EGM_15378 (Heat shock 70 kDa protein 4) in Macaca fascicularis [A0A2K5UMB6]

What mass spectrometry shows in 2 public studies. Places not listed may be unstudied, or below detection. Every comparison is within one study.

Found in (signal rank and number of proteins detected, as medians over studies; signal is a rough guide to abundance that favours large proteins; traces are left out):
- spinal cord | rank 170 of 5200 (1 study)
- cerebral cortex | rank 180 of 5300 (1 study)
- liver | rank 1700 of 4300 (1 study)